# Human amniotic mesenchymal stem cells versus amniotic epithelial cells: proteins in serum-free conditioned medium

The amnion contains an epithelial layer and an underlying layer of mesenchymal stromal cells. Both cell types were isolated from the same amnion samples taken at caesarean delivery. Each was kept for 24 hours in the same serum-free keratinocyte medium, and the proteins released into the two conditioned media were compared. The comparison aimed to find secreted factors that could promote skin wound healing.

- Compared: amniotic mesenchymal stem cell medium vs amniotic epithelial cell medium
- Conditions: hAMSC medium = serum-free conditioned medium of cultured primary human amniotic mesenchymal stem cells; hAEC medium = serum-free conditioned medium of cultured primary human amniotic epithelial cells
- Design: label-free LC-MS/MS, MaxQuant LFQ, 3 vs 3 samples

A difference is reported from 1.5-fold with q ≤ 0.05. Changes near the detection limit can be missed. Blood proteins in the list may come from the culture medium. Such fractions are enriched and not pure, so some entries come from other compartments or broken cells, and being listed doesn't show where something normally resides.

Of 864 proteins tested, 63 were higher and 20 lower in “hAMSC medium” than in “hAEC medium”.

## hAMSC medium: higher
gene,protein name,factor,same direction in,q
LOXL2,Lysyl oxidase homolog 2,230×,3/3,0.004
SPON2,Spondin-2,150×,3/3,0.03
PAPPA,Pappalysin-1,91×,3/3,0.01
COL4A2,Collagen alpha-2(IV) chain,88×,3/3,0.001
COL1A1,Collagen alpha-1(I) chain,67×,3/3,0.02
PLOD2,"Procollagen-lysine,2-oxoglutarate 5-dioxygenase 2",39×,3/3,0.004
DCN,Decorin,39×,3/3,0.04
COL6A2,Collagen alpha-2(VI) chain,31×,3/3,0.02
VCAN,Versican core protein,26×,3/3,0.001
TIMP1,Metalloproteinase inhibitor 1,26×,3/3,0.006
COL6A1,Collagen alpha-1(VI) chain,21×,3/3,0.005
COL3A1,Collagen alpha-1(III) chain,13×,3/3,0.004
IGFBP4,Insulin-like growth factor-binding protein 4,12×,3/3,0.02
MATN2,Matrilin-2,8.1×,3/3,0.04
CTHRC1,Collagen triple helix repeat-containing protein 1,7.8×,3/3,0.01
SERPINE2,Glia-derived nexin,7.1×,3/3,0.01
COL4A1,Collagen alpha-1(IV) chain,7.1×,3/3,0.004
CDH2,Cadherin-2,5.1×,3/3,0.04
SERPINH1,Serpin H1,4.9×,3/3,0.03
COL12A1,Collagen alpha-1(XII) chain,4.7×,3/3,0.04
ANXA6,Annexin A6,4.6×,3/3,0.04
LTBP1,Latent-transforming growth factor beta-binding protein 1,3.7×,3/3,0.02
P3H1,Prolyl 3-hydroxylase 1,3.4×,3/3,0.04
LGALS1,Galectin-1,3.1×,3/3,0.02
SERPINE1,Plasminogen activator inhibitor 1,2.7×,3/3,0.04
ANXA5,Annexin A5,2.3×,3/3,0.04

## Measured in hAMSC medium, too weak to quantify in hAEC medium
symbol,protein,replicates detected
C1S,Complement C1s subcomponent,3/3
CHI3L1,Chitinase-3-like protein 1,3/3
CXCL1,Growth-regulated alpha protein,3/3
CXCL5,C-X-C motif chemokine 5,3/3
EMILIN1,EMILIN-1,3/3
COL11A1,Collagen alpha-1(XI) chain,3/3
TFPI2,Tissue factor pathway inhibitor 2,3/3
PLTP,Phospholipid transfer protein,3/3
LAMA4,Laminin subunit alpha-4,3/3
CSF1,Macrophage colony-stimulating factor 1,3/3
CLEC11A,C-type lectin domain family 11 member A,3/3
BASP1,Brain acid soluble protein 1,3/3
MYH14,Myosin-14,3/3
CXCL3/CXCL2,C-X-C motif chemokine 3,3/3
ADAMTS2,A disintegrin and metalloproteinase with thrombospondin motifs 2,3/3
ERH,Enhancer of rudimentary homolog,3/3
PDGFD,Platelet-derived growth factor D,3/3
EDIL3,EGF-like repeat and discoidin I-like domain-containing protein 3,3/3
PLOD3,Multifunctional procollagen lysine hydroxylase and glycosyltransferase LH3,3/3
CPA4,Carboxypeptidase A4,3/3
MAN1A1,"Mannosyl-oligosaccharide 1,2-alpha-mannosidase IA",3/3
CD248,Endosialin,3/3
NRP1,Neuropilin-1,3/3
FLT1,Vascular endothelial growth factor receptor 1,3/3
B4GAT1,"Beta-1,4-glucuronyltransferase 1",3/3
ANPEP,Aminopeptidase N,3/3
SIL1,Nucleotide exchange factor SIL1,3/3
SVEP1,"Sushi, von Willebrand factor type A, EGF and pentraxin domain-containing protein 1",3/3
ADAMTS12,A disintegrin and metalloproteinase with thrombospondin motifs 12,3/3
TGFB1,Transforming growth factor beta-1 proprotein,3/3
PFDN6,Prefoldin subunit 6,3/3
DNAJC3,DnaJ homolog subfamily C member 3,3/3
CD81,CD81 antigen,3/3
BLMH,Bleomycin hydrolase,3/3
CFL2,Cofilin-2,3/3
FKBP9,Peptidyl-prolyl cis-trans isomerase FKBP9,3/3
EXT2,Exostosin-2,3/3

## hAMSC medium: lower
gene,protein,factor,same direction in,q
LAMC2,Laminin subunit gamma-2,900×,2/2,0.004
ANXA3,Annexin A3,39×,2/2,0.01
TUBA4A,Tubulin alpha-4A chain,6.3×,2/2,0.01
SFN,14-3-3 protein sigma,5×,2/2,0.02
ANXA4,Annexin A4,5×,3/3,0.02
ADAM10,Disintegrin and metalloproteinase domain-containing protein 10,3.5×,3/3,0.05
ANXA2/ANXA2P2,Annexin A2,3.3×,3/3,0.02
S100A11,Protein S100-A11,2.5×,3/3,0.02

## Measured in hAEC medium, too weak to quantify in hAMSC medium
gene,name,replicates detected
LAMA3,Laminin subunit alpha-3,3/3
CST6,Cystatin-M,3/3
TNXB,Tenascin-X,3/3
AGR2,Anterior gradient protein 2 homolog,3/3
MSLN,Mesothelin,3/3
A2ML1,Alpha-2-macroglobulin-like protein 1,3/3
ANXA8,Annexin A8,3/3
PSMB6,Proteasome subunit beta type-6,3/3
TIMP3,Metalloproteinase inhibitor 3,3/3
C4B/C4A,Complement C4-B,3/3
DSC2,Desmocollin-2,3/3
MAPK3,Mitogen-activated protein kinase 3,3/3

Medium from the mesenchymal cells is much richer in fibrillar and network collagens, decorin, versican, the collagen-modifying enzymes LOXL2, PLOD2 and P3H1, and the chemokines CXCL1 and CXCL5. Epithelial medium instead carries laminin-332 chains (LAMC2, LAMA3), 14-3-3 sigma, mesothelin, AGR2 and several annexins, consistent with an epithelial phenotype.